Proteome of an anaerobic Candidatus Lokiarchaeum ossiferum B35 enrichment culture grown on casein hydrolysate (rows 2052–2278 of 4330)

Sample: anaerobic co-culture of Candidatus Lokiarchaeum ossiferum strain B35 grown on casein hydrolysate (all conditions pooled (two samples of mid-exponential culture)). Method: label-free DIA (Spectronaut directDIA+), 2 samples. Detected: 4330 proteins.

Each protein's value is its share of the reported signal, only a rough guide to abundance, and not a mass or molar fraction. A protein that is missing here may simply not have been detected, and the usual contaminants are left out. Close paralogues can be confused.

rank	gene_name	description	amount (ppm)
2052	GNAMCCOK00920	hypothetical protein	42
2053	GNAMCCOK03575	hypothetical protein	42
2054	GNAMCCOK04236	hypothetical protein	41
2055	GNAMCCOK03966	hypothetical protein	41
2056	GNAMCCOK00587	Zinc transport protein ZntB	41
2057	GNAMCCOK01191	hypothetical protein	41
2058	DGCBBPAI03102	hypothetical protein	41
2059	DGCBBPAI02076	hypothetical protein	41
2060	DGCBBPAI01751	Phenylacetate-coenzyme A ligase	41
2061	DGCBBPAI01454	hypothetical protein	41
2062	DGCBBPAI01026	GTP 3',8-cyclase	41
2063	GNAMCCOK00622	2,3-bisphosphoglycerate-independent phosphoglycerate mutase	41
2064	GNAMCCOK01921	hypothetical protein	41
2065	DGCBBPAI01787	1,3-propanediol dehydrogenase	41
2066	GNAMCCOK03049	hypothetical protein	41
2067	GNAMCCOK03215	L-fuculose phosphate aldolase	41
2068	GNAMCCOK04109	hypothetical protein	41
2069	GNAMCCOK03562	hypothetical protein	41
2070	GNAMCCOK02705	hypothetical protein	41
2071	GNAMCCOK01118	Beta-hexosaminidase	41
2072	DGCBBPAI01611	hypothetical protein	41
2073	DGCBBPAI01868	Dual-specificity RNA methyltransferase RlmN	41
2074	DGCBBPAI00066	Putative acetolactate synthase small subunit	41
2075	GNAMCCOK00462	hypothetical protein	40
2076	GNAMCCOK00481	hypothetical protein	40
2077	GNAMCCOK03627	Isopentenyl-diphosphate delta-isomerase	40
2078	GNAMCCOK01612	hypothetical protein	40
2079	GNAMCCOK02520	DNA polymerase II large subunit	40
2080	GNAMCCOK04923	hypothetical protein	40
2081	GNAMCCOK03909	hypothetical protein	40
2082	DGCBBPAI02962	hypothetical protein	40
2083	DGCBBPAI01656	tRNA (guanine-N(1)-)-methyltransferase	40
2084	GNAMCCOK03384	hypothetical protein	40
2085	DGCBBPAI00978	Diaminopimelate epimerase	40
2086	GNAMCCOK04773	Orotate phosphoribosyltransferase	40
2087	DGCBBPAI02013	3',5'-cyclic adenosine monophosphate phosphodiesterase CpdA	40
2088	GNAMCCOK02404	hypothetical protein	40
2089	GNAMCCOK00735	hypothetical protein	40
2090	GNAMCCOK00546	Trehalose/maltose import ATP-binding protein MalK	40
2091	DGCBBPAI02878	hypothetical protein	40
2092	DGCBBPAI02702	Hydrogenase maturation factor HypA	40
2093	GNAMCCOK04301	hypothetical protein	40
2094	GNAMCCOK03058	hypothetical protein	40
2095	DGCBBPAI00991	Ion-translocating oxidoreductase complex subunit B	40
2096	DGCBBPAI00356	Acyl carrier protein	39
2097	DGCBBPAI02115	Protein GrpE	39
2098	GNAMCCOK04653	AMP phosphorylase	39
2099	GNAMCCOK01368	hypothetical protein	39
2100	DGCBBPAI01448	GTP pyrophosphokinase	39
2101	DGCBBPAI01477	Glutamine transport ATP-binding protein GlnQ	39
2102	GNAMCCOK03271	hypothetical protein	39
2103	DGCBBPAI01306	High-affinity zinc uptake system binding-protein ZnuA	39
2104	GNAMCCOK01837	hypothetical protein	39
2105	DGCBBPAI02710	4-hydroxybenzoate decarboxylase subunit C	39
2106	DGCBBPAI02069	Guanylate kinase	39
2107	GNAMCCOK03471	hypothetical protein	39
2108	DGCBBPAI00594	Type III pantothenate kinase	39
2109	DGCBBPAI02017	hypothetical protein	39
2110	DGCBBPAI01511	Acylphosphatase	39
2111	GNAMCCOK02626	hypothetical protein	39
2112	GNAMCCOK04422	hypothetical protein	39
2113	DGCBBPAI03010	hypothetical protein	39
2114	DGCBBPAI02257	Cell division coordinator CpoB	39
2115	DGCBBPAI00563	Endolytic peptidoglycan transglycosylase RlpA	39
2116	DGCBBPAI00676	Catabolite control protein A	39
2117	DGCBBPAI00931	Adaptive-response sensory-kinase SasA	39
2118	GNAMCCOK00898	hypothetical protein	38
2119	GNAMCCOK02817	hypothetical protein	38
2120	DGCBBPAI02798	Lactate utilization protein B	38
2121	DGCBBPAI01988	Putative anti-sigma factor antagonist BtrV	38
2122	DGCBBPAI02967	hypothetical protein	38
2123	DGCBBPAI02683	Carbonic anhydrase 2	38
2124	GNAMCCOK04331	hypothetical protein	38
2125	DGCBBPAI01662	hypothetical protein	38
2126	GNAMCCOK04397	hypothetical protein	38
2127	GNAMCCOK02498	hypothetical protein	38
2128	DGCBBPAI00476	hypothetical protein	38
2129	DGCBBPAI01313	ATP-dependent Clp protease ATP-binding subunit ClpX	38
2130	BGHNGLKD01256	Recombination protein RecR	38
2131	GNAMCCOK01804	Vitamin B12 import ATP-binding protein BtuD	38
2132	GNAMCCOK01848	Proteasome subunit alpha	38
2133	GNAMCCOK02961	putative branched-chain amino acid transport ATP-binding protein LivG	38
2134	GNAMCCOK02629	3-ketoacyl-CoA thiolase	38
2135	DGCBBPAI02812	Fumarate hydratase class II	38
2136	GNAMCCOK01667	hypothetical protein	38
2137	DGCBBPAI03106	Glutamine transport ATP-binding protein GlnQ	38
2138	GNAMCCOK02124	3-dehydroquinate dehydratase	38
2139	GNAMCCOK00115	hypothetical protein	38
2140	GNAMCCOK04586	hypothetical protein	38
2141	DGCBBPAI02520	hypothetical protein	38
2142	DGCBBPAI01718	Putative anti-sigma factor antagonist BtrV	38
2143	DGCBBPAI01660	Ribosomal RNA small subunit methyltransferase I	38
2144	GNAMCCOK04859	hypothetical protein	38
2145	GNAMCCOK02831	hypothetical protein	38
2146	GNAMCCOK00136	hypothetical protein	37
2147	GNAMCCOK01803	Vitamin B12 import ATP-binding protein BtuD	37
2148	GNAMCCOK02202	hypothetical protein	37
2149	GNAMCCOK02581	Succinyl-diaminopimelate desuccinylase	37
2150	GNAMCCOK03191	hypothetical protein	37
2151	DGCBBPAI00633	Cobalt-precorrin-8 methylmutase	37
2152	GNAMCCOK02612	hypothetical protein	37
2153	GNAMCCOK02570	50S ribosomal protein L37Ae	37
2154	DGCBBPAI00651	putative peptidase	37
2155	GNAMCCOK01339	hypothetical protein	37
2156	GNAMCCOK04744	hypothetical protein	37
2157	GNAMCCOK02829	hypothetical protein	37
2158	DGCBBPAI02998	Phosphatidylglycerophosphatase A	37
2159	GNAMCCOK03675	HTH-type sugar sensing transcriptional regulator TrmBL1	37
2160	DGCBBPAI01049	hypothetical protein	37
2161	GNAMCCOK02646	hypothetical protein	37
2162	GNAMCCOK00768	hypothetical protein	37
2163	GNAMCCOK01574	hypothetical protein	37
2164	GNAMCCOK03758	hypothetical protein	37
2165	GNAMCCOK02357	hypothetical protein	37
2166	GNAMCCOK02266	Dihydroorotate dehydrogenase	37
2167	DGCBBPAI02714	NAD(P)H-quinone oxidoreductase subunit I, chloroplastic	37
2168	GNAMCCOK00954	hypothetical protein	37
2169	DGCBBPAI00140	Siroheme synthase	37
2170	GNAMCCOK00549	Vitamin B12 import ATP-binding protein BtuD	37
2171	GNAMCCOK02227	Glutamyl-tRNA(Gln) amidotransferase subunit D	37
2172	DGCBBPAI03158	hypothetical protein	37
2173	GNAMCCOK01651	hypothetical protein	36
2174	GNAMCCOK02129	2-dehydro-3-deoxyphosphooctonate aldolase	36
2175	DGCBBPAI01033	Virginiamycin A acetyltransferase	36
2176	GNAMCCOK03812	Geranylfarnesyl diphosphate synthase	36
2177	DGCBBPAI02605	hypothetical protein	36
2178	GNAMCCOK02720	Ferredoxin-type protein NapF	36
2179	BGHNGLKD02607	Formate dehydrogenase 2 subunit beta (cytochrome c-553)	36
2180	GNAMCCOK02921	hypothetical protein	36
2181	DGCBBPAI02901	Ribonuclease H	36
2182	DGCBBPAI00014	hypothetical protein	36
2183	DGCBBPAI01872	L-cystine-binding protein FliY	36
2184	GNAMCCOK00575	Putative D-alanyl-D-alanine carboxypeptidase	36
2185	GNAMCCOK00967	hypothetical protein	36
2186	DGCBBPAI03074	hypothetical protein	36
2187	GNAMCCOK02387	hypothetical protein	36
2188	GNAMCCOK02922	hypothetical protein	36
2189	GNAMCCOK03706	hypothetical protein	36
2190	GNAMCCOK02983	Uracil-DNA glycosylase	36
2191	GNAMCCOK02292	Nucleoside diphosphate kinase	36
2192	GNAMCCOK04053	Dihydroorotase	36
2193	GNAMCCOK02457	hypothetical protein	36
2194	GNAMCCOK01383	hypothetical protein	36
2195	DGCBBPAI01402	Endonuclease 4	36
2196	DGCBBPAI01733	1,4-dihydroxy-6-naphtoate synthase	36
2197	GNAMCCOK01189	hypothetical protein	36
2198	GNAMCCOK04016	Replication factor C small subunit	36
2199	DGCBBPAI02824	N-(5'-phosphoribosyl)anthranilate isomerase	36
2200	GNAMCCOK04288	hypothetical protein	36
2201	GNAMCCOK03454	hypothetical protein	36
2202	GNAMCCOK04652	AMP phosphorylase	36
2203	DGCBBPAI02929	hypothetical protein	35
2204	GNAMCCOK00353	hypothetical protein	35
2205	GNAMCCOK04604	hypothetical protein	35
2206	GNAMCCOK02384	hypothetical protein	35
2207	GNAMCCOK00116	hypothetical protein	35
2208	GNAMCCOK02726	Obg-like ATPase 1	35
2209	DGCBBPAI00751	hypothetical protein	35
2210	DGCBBPAI01986	D-alanine aminotransferase	35
2211	DGCBBPAI01170	hypothetical protein	35
2212	GNAMCCOK00212	hypothetical protein	35
2213	GNAMCCOK02584	hypothetical protein	35
2214	DGCBBPAI00798	Transcriptional regulatory protein ZraR	35
2215	GNAMCCOK04664	hypothetical protein	35
2216	DGCBBPAI01576	hypothetical protein	35
2217	GNAMCCOK04276	hypothetical protein	35
2218	DGCBBPAI03095	Holliday junction ATP-dependent DNA helicase RuvA	35
2219	GNAMCCOK03399	Phosphoglycolate phosphatase	35
2220	GNAMCCOK01015	hypothetical protein	35
2221	GNAMCCOK04686	hypothetical protein	35
2222	DGCBBPAI00827	Coenzyme A biosynthesis bifunctional protein CoaBC	35
2223	DGCBBPAI02196	HTH-type transcriptional repressor NanR	35
2224	GNAMCCOK01399	hypothetical protein	35
2225	GNAMCCOK03025	hypothetical protein	35
2226	GNAMCCOK04388	hypothetical protein	35
2227	CGNILGKJ03455	Putative mycofactocin radical SAM maturase MftC	35
2228	GNAMCCOK04709	hypothetical protein	35
2229	GNAMCCOK00477	hypothetical protein	35
2230	DGCBBPAI01386	hypothetical protein	35
2231	DGCBBPAI00820	Ribosomal RNA small subunit methyltransferase B	35
2232	GNAMCCOK04015	Replication factor C small subunit	34
2233	DGCBBPAI03154	Ribonuclease D	34
2234	BGHNGLKD00686	AP-4-A phosphorylase	34
2235	GNAMCCOK00773	putative ABC transporter ATP-binding protein	34
2236	DGCBBPAI00126	hypothetical protein	34
2237	GNAMCCOK02493	hypothetical protein	34
2238	GNAMCCOK00914	Glycerol-3-phosphate dehydrogenase	34
2239	GNAMCCOK00990	hypothetical protein	34
2240	DGCBBPAI02616	hypothetical protein	34
2241	GNAMCCOK02688	hypothetical protein	34
2242	GNAMCCOK02421	hypothetical protein	34
2243	GNAMCCOK04246	hypothetical protein	34
2244	GNAMCCOK00758	Carbamoyl-phosphate synthase large chain	34
2245	BGHNGLKD02376	Transcriptional regulatory protein ros	34
2246	GNAMCCOK02249	hypothetical protein	34
2247	GNAMCCOK03326	hypothetical protein	34
2248	GNAMCCOK03410	Vitamin B12 import ATP-binding protein BtuD	34
2249	GNAMCCOK04266	hypothetical protein	34
2250	GNAMCCOK03998	hypothetical protein	34
2251	GNAMCCOK03695	hypothetical protein	34
2252	GNAMCCOK01789	hypothetical protein	34
2253	GNAMCCOK01875	D-aminoacyl-tRNA deacylase	34
2254	DGCBBPAI01615	1-acyl-sn-glycerol-3-phosphate acyltransferase	34
2255	DGCBBPAI01311	hypothetical protein	34
2256	GNAMCCOK04820	DNA repair and recombination protein RadA	34
2257	GNAMCCOK02329	butyrate:acetyl-CoA coenzyme A-transferase	34
2258	GNAMCCOK03393	hypothetical protein	34
2259	GNAMCCOK00367	Cysteine desulfurase IscS 2	34
2260	DGCBBPAI00787	Cytochrome bd-I ubiquinol oxidase subunit 2	34
2261	GNAMCCOK00741	Indolepyruvate oxidoreductase subunit IorB	34
2262	DGCBBPAI03035	hypothetical protein	34
2263	DGCBBPAI01608	Putative esterase	34
2264	DGCBBPAI02584	hypothetical protein	33
2265	GNAMCCOK00058	hypothetical protein	33
2266	GNAMCCOK04475	hypothetical protein	33
2267	DGCBBPAI02770	phosphoglycerate mutase GpmB	33
2268	GNAMCCOK01365	Glutamine synthetase	33
2269	GNAMCCOK03893	Carnitine operon protein CaiE	33
2270	GNAMCCOK00724	hypothetical protein	33
2271	GNAMCCOK00063	hypothetical protein	33
2272	GNAMCCOK02540	N-acetyltransferase Eis	33
2273	GNAMCCOK04544	hypothetical protein	33
2274	GNAMCCOK03156	tRNA 5-carboxymethoxyuridine methyltransferase	33
2275	GNAMCCOK03024	hypothetical protein	33
2276	DGCBBPAI01705	GTP 3',8-cyclase	33
2277	GNAMCCOK02621	hypothetical protein	33
2278	DGCBBPAI00251	RNA polymerase sigma factor RpoH	33